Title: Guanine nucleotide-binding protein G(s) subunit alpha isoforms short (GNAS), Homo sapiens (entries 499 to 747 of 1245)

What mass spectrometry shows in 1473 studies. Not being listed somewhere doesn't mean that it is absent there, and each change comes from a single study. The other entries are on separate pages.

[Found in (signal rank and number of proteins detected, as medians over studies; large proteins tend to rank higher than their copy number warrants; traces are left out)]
  MM.1S cells [rank 1400 of 5600 (8 studies, middle half 1300 to 1900)]
  saliva [rank 540 of 790 (1 study)]
  MO3.13 cells [rank 910 of 2200 (2 studies, 500 to 1300)]
  colon mucosa [rank 1200 of 3700 (4 studies, 880 to 1400)]
  induced pluripotent stem cells [rank 1600 of 7300 (16 studies, middle half 1400 to 2100)]
  liver spheroids [rank 1500 of 5900 (1 study)]
  HT-1080 cells [rank 1300 of 4600 (4 studies, 840 to 1500)]
  pericytes (Homo sapiens with Severe acute respiratory syndrome coronavirus 2) [rank 1500 of 6500 (1 study)]
  LN-18 cells [rank 910 of 2300 (1 study)]
  ileum [rank 1100 of 3500 (1 study)]
  SU-DIPGXIII cells [rank 980 of 2600 (1 study)]
  colorectal adenoma [rank 1400 of 5200 (2 studies, 1300 to 1500)]
  Huh7 cells (Homo sapiens with Poliovirus) [rank 810 of 1800 (1 study)]
  urothelial cells [rank 1700 of 7500 (1 study)]
  T cells [rank 1200 of 4000 (7 studies, 870 to 1400)]
  KBM-7 cells [rank 1700 of 7500 (1 study)]
  fibroblasts (Homo sapiens with Murine respirovirus) [rank 1700 of 7300 (1 study)]
  NCI-H1975 cells [rank 1400 of 5500 (2 studies, 1100 to 1800)]
  LM3 cells [rank 1400 of 5300 (1 study)]
  HUVEC [rank 1400 of 5200 (6 studies, 550 to 2200)]
  melanoma [rank 1700 of 7300 (3 studies, 1200 to 1900)]
  liver [rank 1300 of 4700 (21 studies, middle half 1000 to 1500)]
  hTERT RPE-1 cells [rank 1600 of 7100 (3 studies, 1200 to 2300)]
  HepG2 cells [rank 1500 of 6000 (20 studies, middle half 1200 to 1700)]
  EGI-1 cells [rank 1500 of 5800 (1 study)]
  DKFZ-BT40 cells [rank 1500 of 5600 (1 study)]
  skeletal muscle myotubes [rank 1100 of 3400 (2 studies, 1000 to 1300)]
  MIA PaCa-2 cells [rank 1400 of 5200 (12 studies, middle half 1100 to 1800)]
  KG-1a cells [rank 1500 of 6000 (1 study)]
  KARPAS-45 cells [rank 1100 of 3400 (1 study)]
  esophagus [rank 1100 of 3400 (5 studies, 770 to 1700)]
  cervical squamous cell carcinoma cells [rank 1600 of 6300 (1 study)]
  bronchial epithelial cells [rank 1300 of 4600 (2 studies, 1100 to 1500)]
  HD-MB03 cells [rank 1300 of 4300 (2 studies, 1000 to 1600)]
  heart left ventricle [rank 1000 of 2800 (4 studies, 670 to 1600)]
  skeletal muscle [rank 1100 of 2800 (10 studies, middle half 820 to 1300)]
  Hs 578T cells [rank 1500 of 5600 (2 studies, 1300 to 1700)]
  A549 cells (Homo sapiens with Simian adenovirus Y25 with Severe acute respiratory syndrome coronavirus 2) [rank 1600 of 6400 (1 study)]
  H292 cells [rank 810 of 1700 (1 study)]
  KG-1 cells [rank 1500 of 6000 (1 study)]
  macrophages [rank 1200 of 3600 (2 studies)]
  NCI-H929 cells [rank 1800 of 8500 (1 study)]
  exocrine pancreas parenchyma [rank 980 of 2500 (1 study)]
  urine [rank 890 of 2000 (7 studies, 240 to 1600)]
  adipose-derived stem cells [rank 1100 of 3100 (1 study)]
  tumor [rank 1600 of 6200 (1 study)]
  Huh7 cells (Homo sapiens with Zika virus) [rank 850 of 1800 (1 study)]
  A549 cells (Homo sapiens with Severe acute respiratory syndrome coronavirus 2) [rank 1300 of 4100 (4 studies, 730 to 2100)]
  EBC-1 cells [rank 1400 of 5000 (2 studies, 1200 to 1600)]
  HPAF-II cells [rank 1200 of 3800 (2 studies, 1100 to 1400)]
  stem cell-derived cerebral organoids [rank 1500 of 5600 (1 study)]
  alveoli [rank 750 of 1400 (1 study)]
  22Rv1 cells [rank 1400 of 5000 (8 studies, middle half 1100 to 1700)]
  HGEK-16 gingival keratinocytes [rank 1100 of 3100 (1 study)]
  1BR3-hTERT cells [rank 1700 of 7400 (1 study)]
  monocyte-derived macrophages [rank 1300 of 4300 (7 studies, 1000 to 3100)]
  OCI-Ly1 cells [rank 1800 of 7900 (1 study)]
  trophoblast stem cells [rank 1500 of 5200 (2 studies, 1400 to 1500)]
  RT-112 cells [rank 1000 of 2600 (1 study)]
  urothelial cells (Homo sapiens with BK polyomavirus) [rank 1700 of 7500 (1 study)]
  kidney tubulointerstitium [rank 1700 of 6800 (1 study)]
  HGEK-16 gingival keratinocytes (Homo sapiens with Aggregatibacter aphrophilus) [rank 1200 of 3300 (1 study)]
  cerebellar cortex [rank 680 of 1100 (2 studies, 440 to 930)]
  293T cells [rank 1500 of 5400 (2 studies)]
  dental pulp stem cells [rank 1300 of 4400 (1 study)]
  bronchial epithelial cells (Homo sapiens with Severe acute respiratory syndrome-related coronavirus) [rank 1500 of 5400 (1 study)]
  U-87 MG cells [rank 1500 of 5200 (4 studies, 770 to 3000)]
  SNU-C5 cells (Homo sapiens with Escherichia coli) [rank 2000 of 9100 (1 study)]
  SiHa cells [rank 780 of 1400 (1 study)]
  HGEK-16 gingival keratinocytes (Homo sapiens with Aggregatibacter actinomycetemcomitans) [rank 1200 of 3300 (1 study)]
  monocyte-derived mature dendritic cells [rank 1300 of 3900 (1 study)]
  mature scar [rank 770 of 1400 (1 study)]
  HPB-ALL cells [rank 1200 of 3200 (1 study)]
  HSC-6 cells [rank 1200 of 3200 (1 study)]
  neuroblastoma cells [rank 1300 of 3800 (1 study)]
  T2 cells [rank 1400 of 4700 (1 study)]
  GSC456 glioblastoma stem cells [rank 1700 of 7000 (1 study)]
  lung alveoli [rank 850 of 1700 (1 study)]
  A549-ACE2 cells [rank 1600 of 5700 (3 studies, 1200 to 1700)]
  dermal lymphatic endothelial cells [rank 1400 of 4600 (1 study)]
  honeycomb cyst airway [rank 1200 of 3500 (1 study)]
  LUHMES cells [rank 1400 of 4700 (2 studies, 1300 to 1600)]
  pluripotent stem cells [rank 1600 of 5600 (1 study)]
  DLD-1 cells [rank 1400 of 4600 (7 studies, 650 to 2500)]
  A549-ACE2 cells (Homo sapiens with Severe acute respiratory syndrome coronavirus 2) [rank 1600 of 5700 (3 studies, 1400 to 1800)]
  1411H cells [rank 960 of 2100 (1 study)]
  skin fibroblasts [rank 1300 of 3900 (8 studies, middle half 1100 to 1600)]
  monocytes (Homo sapiens with Zika virus) [rank 1100 of 2800 (1 study)]
  NUGC cells [rank 1000 of 2200 (1 study)]
  sonicate fluid [rank 1100 of 2700 (1 study)]
  bronchial epithelial cells (Homo sapiens with Severe acute respiratory syndrome coronavirus 2) [rank 1600 of 5400 (1 study)]
  HPNE cells [rank 1500 of 4900 (1 study)]
  PLB-985 cells [rank 1600 of 5900 (1 study)]
  MCF10A cells [rank 1700 of 6300 (7 studies, 1500 to 2900)]
  peripheral blood leukemia cells [rank 1600 of 5600 (3 studies, 1600 to 1900)]
  3D bone model [rank 1200 of 3300 (1 study)]
  Flp-In T-REx 293 cells [rank 1900 of 8300 (1 study)]
  right ventricle myocardium [rank 1100 of 2600 (1 study)]
  mature monocyte-derived dendritic cells (Homo sapiens with human herpesvirus 2) [rank 1300 of 3800 (1 study)]
  Caki-1 cells [rank 890 of 1700 (2 studies, 630 to 1200)]
  oral squamous cell carcinoma [rank 1500 of 4600 (1 study)]
  mesenchymal stem cells [rank 1500 of 4800 (4 studies, 720 to 2100)]
  cytotrophoblast progenitor cells [rank 1200 of 2900 (1 study)]
  jejunal enterocytes [rank 1700 of 6200 (1 study)]
  SUIT-2 cells [rank 1000 of 2300 (2 studies, 800 to 1300)]
  MCF7 and T47D cells [rank 1900 of 7400 (1 study)]
  primary hepatocytes [rank 1600 of 5400 (2 studies, 1500 to 1700)]
  saliva (microbial community with Homo sapiens) [rank 730 of 1100 (1 study)]
  mature monocyte-derived dendritic cells [rank 1300 of 3800 (1 study)]
  cardiac organoids [rank 1600 of 5200 (2 studies, 1500 to 1700)]
  lung airway cells [rank 840 of 1500 (1 study)]
  platelets [rank 1300 of 3500 (5 studies, 540 to 2100)]
  embryonic stem cells [rank 1800 of 7100 (6 studies, 1000 to 2700)]
  myospheres [rank 1100 of 2500 (1 study)]
  iPSC-derived myoblasts [rank 1700 of 5700 (1 study)]
  HepAD38 cells [rank 1500 of 4400 (1 study)]
  HCT116 cells [rank 1600 of 5400 (30 studies, middle half 1300 to 2100)]
  amygdala [rank 910 of 1700 (1 study)]
  SNU-C5 cells [rank 2000 of 8000 (1 study)]
  monocyte-derived mature dendritic cells (Homo sapiens with Human alphaherpesvirus 2) [rank 1400 of 3900 (1 study)]
  cerebrospinal fluid [rank 810 of 1300 (3 studies, 470 to 930)]
  OKF6/TERT1 cells [rank 1400 of 4100 (1 study)]
  colorectal tumor [rank 1400 of 4000 (5 studies, 1200 to 2000)]
  ES-2 cells [rank 1600 of 4800 (1 study)]
  bronchoalveolar lavage fluid [rank 990 of 2000 (3 studies, 840 to 1300)]
  prostate [rank 1100 of 2500 (3 studies, 480 to 1200)]
  kidney tubules [rank 1600 of 5000 (1 study)]
  BPH1 cells [rank 890 of 1600 (1 study)]
  SGBS preadipocytes [rank 1100 of 2600 (1 study)]
  low-grade serous ovarian cancer cells [rank 1300 of 3400 (1 study)]
  OCI-AML5 cells [rank 1700 of 5900 (1 study)]
  C1R cells [rank 1100 of 2200 (1 study)]
  small airway [rank 1200 of 2600 (1 study)]
  foreskin fibroblasts [rank 1200 of 3000 (3 studies, 570 to 1500)]
  epidermis of skin equivalent [rank 1400 of 3700 (1 study)]
  Huh7 cells (Homo sapiens with Severe acute respiratory syndrome coronavirus 2) [rank 1700 of 5900 (2 studies, 1300 to 2200)]
  MOLM-13 cells [rank 1700 of 5800 (3 studies, 1500 to 1900)]
  rectal cancer [rank 1400 of 4000 (1 study)]
  mature monocyte-derived dendritic cells (Homo sapiens with human herpesvirus 1) [rank 1400 of 3800 (1 study)]
  SK-MEL-2 cells [rank 1800 of 6600 (1 study)]
  ERα-CALUX cells [rank 1600 of 4700 (1 study)]
  143B cells [rank 1600 of 4500 (1 study)]
  PEER cells [rank 1300 of 3400 (1 study)]
  THP-1 cells [rank 1700 of 5500 (12 studies, middle half 1500 to 2500)]
  monocyte-derived mature dendritic cells (Homo sapiens with Human alphaherpesvirus 1) [rank 1400 of 3900 (1 study)]
  MDA-MB-468 cells [rank 1800 of 6200 (4 studies, 1300 to 2200)]
  RD cells (Homo sapiens with Enterovirus A71) [rank 1200 of 2600 (1 study)]
  internal thoracic artery endothelial cells [rank 1300 of 3000 (1 study)]
  SUM159PT cells [rank 1700 of 5600 (5 studies, 780 to 1800)]
  JeKo-1 cells [rank 1700 of 5500 (1 study)]
  ALL-SIL cells [rank 1300 of 3300 (1 study)]
  colon cancer cells [rank 1800 of 6100 (1 study)]
  U1 cells (Homo sapiens with Human immunodeficiency virus 1) [rank 1900 of 6400 (1 study)]
  D283 Med cells [rank 2300 of 9600 (1 study)]
  Kasumi-1 cells [rank 1800 of 5900 (1 study)]
  HLE-B3 cells [rank 1600 of 4600 (1 study)]
  thrombus [rank 820 of 1200 (1 study)]
  tumor pericytes [rank 1800 of 5600 (1 study)]
  peripheral blood mononuclear cells [rank 1800 of 6100 (4 studies, 630 to 2400)]
  nasal epithelium ALI culture [rank 1500 of 4300 (1 study)]
  coronary artery endothelial cells [rank 1500 of 3900 (4 studies, 1200 to 2700)]
  HGEK-16 gingival keratinocytes (Homo sapiens with Aggregatibacter aphrophilus with Aggregatibacter actinomycetemcomitans) [rank 1400 of 3300 (1 study)]
  MUTZ-3 cells [rank 1500 of 4200 (1 study)]
  spleen [rank 1300 of 3200 (1 study)]
  Hs 766T cells [rank 1200 of 2400 (2 studies, 1000 to 1300)]
  urothelial tumoroids [rank 1500 of 3800 (1 study)]
  HSB-2 cells [rank 1400 of 3300 (1 study)]
  AML blasts [rank 1700 of 5000 (1 study)]
  epidermis [rank 1100 of 2200 (2 studies, 1100 to 1200)]
  SW48 cells [rank 1400 of 3400 (1 study)]
  chronic lymphocytic leukemia cells [rank 1500 of 3800 (3 studies, 1200 to 1500)]
  umbilical vein endothelial cells [rank 1800 of 5600 (4 studies, 240 to 3500)]
  anterior lens capsule [rank 1800 of 5500 (1 study)]
  carotid artery [rank 1100 of 2200 (1 study)]
  CFPAC-1 cells [rank 1100 of 2200 (2 studies, 840 to 1400)]
  HPAC cells [rank 1200 of 2400 (3 studies, 870 to 1300)]
  CD8+ T cell clones [rank 1300 of 2800 (1 study)]
  tear fluid [rank 1200 of 2400 (5 studies, 460 to 1500)]
  HepaRG cells [rank 1200 of 2300 (2 studies, 1100 to 1200)]
  H9 embryonic stem cells [rank 1600 of 4600 (1 study)]
  HPDE cells [rank 1200 of 2500 (1 study)]
  HCCLM3 cells [rank 1900 of 5800 (1 study)]
  Mono-Mac-6 cells [rank 1900 of 6000 (1 study)]
  cancer cell lines [rank 2000 of 6900 (2 studies, 1200 to 2900)]
  ascending colon [rank 1200 of 2300 (1 study)]
  SUP-T1 cells [rank 1300 of 2700 (2 studies, 1100 to 1400)]
  Merkel cell carcinoma xenograft tumor (Homo sapiens with Mus musculus) [rank 2500 of 11000 (1 study)]
  memory T cells [rank 1800 of 5500 (1 study)]
  SW480 and SW620 cells [rank 1500 of 3700 (1 study)]
  Capan-2 cells [rank 1200 of 2400 (3 studies, 820 to 1400)]
  SNU-423 cells [rank 2000 of 6600 (1 study)]
  pancreatic stroma [rank 1100 of 2000 (1 study)]
  RPE1 cells [rank 1500 of 3800 (4 studies, 910 to 1600)]
  CD34+ bone marrow cells [rank 1600 of 4100 (1 study)]
  nasal epithelium ALI culture (Homo sapiens with Severe acute respiratory syndrome coronavirus 2) [rank 1600 of 4300 (1 study)]
  skull [rank 1600 of 4200 (2 studies, 1400 to 1800)]
  JSQ-3 cells [rank 1400 of 3300 (1 study)]
  thymus [rank 1400 of 3100 (1 study)]
  OVSAHO cells [rank 1800 of 5000 (1 study)]
  B cells [rank 1300 of 2900 (3 studies, 460 to 3200)]
  iPSC-derived macrophages [rank 1700 of 4500 (4 studies, 1000 to 3500)]
  NCH82 cells [rank 1300 of 2600 (1 study)]
  MV4-11 cells [rank 2000 of 6700 (5 studies, 1600 to 2500)]
  786-O cells [rank 1000 of 1600 (1 study)]
  BT40 cells [rank 1700 of 4600 (1 study)]
  A2780 cells [rank 2200 of 7300 (3 studies, 1700 to 2700)]
  induced regulatory T cells [rank 1500 of 3500 (1 study)]
  NT2-D1 cells [rank 1800 of 4800 (1 study)]
  neural stem cell spheroids [rank 1300 of 2600 (1 study)]
  PL-21 cells [rank 1900 of 5700 (1 study)]
  iPSC-derived neural stem cells [rank 990 of 1500 (1 study)]
  hepatocyte spheroids [rank 1400 of 3100 (2 studies, 1100 to 1800)]
  HCT-15 cells [rank 2000 of 5900 (2 studies, 330 to 3600)]
  MEG-01 cells [rank 2200 of 7300 (2 studies, 2000 to 2400)]
  bone marrow mesenchymal progenitor cells [rank 1500 of 3500 (1 study)]
  SCC-25 cells [rank 1500 of 3300 (1 study)]
  BT-20 cells [rank 2000 of 6000 (2 studies, 1400 to 2600)]
  urothelial tumor cells [rank 1600 of 3700 (1 study)]
  ACH-3P cells [rank 1300 of 2600 (1 study)]
  iPSC-derived cardiomyocyte differentiation culture [rank 1700 of 4400 (1 study)]
  HFFF-TERT fibroblasts (Homo sapiens with human cytomegalovirus) [rank 2000 of 5800 (1 study)]
  trophectoderm stem cells [rank 1400 of 3000 (1 study)]
  umbilical cord blood [rank 1200 of 2200 (1 study)]
  skeletal muscle fibers [rank 1300 of 2300 (4 studies, 940 to 1400)]
  HFFF2 cells (Homo sapiens with Human betaherpesvirus 5) [rank 2200 of 6800 (1 study)]
  SKM-1 cells [rank 2100 of 6000 (1 study)]
  WPMY-1 cells [rank 1500 of 3100 (1 study)]
  lymph node perfusate [rank 1000 of 1500 (1 study)]
  HFF-1 cells (Homo sapiens with Monkeypox virus) [rank 1500 of 3000 (1 study)]
  iPSC-derived neural stem cells (Homo sapiens with Dengue virus) [rank 1000 of 1500 (1 study)]
  kidney organoids [rank 1700 of 3800 (2 studies)]
  OCI-AML3 cells [rank 1900 of 5100 (2 studies, 1700 to 2100)]
  H1975 cells [rank 1500 of 3000 (1 study)]
  iPS cells [rank 1700 of 3800 (4 studies, 1300 to 2000)]
  HMEC-1 cells [rank 1600 of 3300 (1 study)]
  SCC13 cells [rank 1800 of 4400 (1 study)]
  gastric tumor stroma [rank 1100 of 1500 (1 study)]
  mammary epithelial and breast cancer cell lines [rank 1800 of 4300 (1 study)]
  HCC1937 cells [rank 1700 of 4100 (1 study)]
  naive T cells [rank 2000 of 5400 (1 study)]
  circulating osteoprogenitor cells [rank 1500 of 2900 (1 study)]
  H460 cells [rank 1900 of 4800 (2 studies, 1500 to 2300)]
  lymphoma cell lines [rank 2600 of 9100 (1 study)]
  A431 cells [rank 2500 of 7900 (3 studies, 1600 to 2600)]
  TIG-3 cells [rank 2300 of 6700 (1 study)]
  MOLT-16 cells [rank 1600 of 3400 (1 study)]
  OCI-AML2 cells [rank 2200 of 6100 (1 study)]
  granulosa cells [rank 1800 of 4000 (4 studies, 1300 to 1900)]
  bone marrow reticulocytes [rank 1200 of 1700 (1 study)]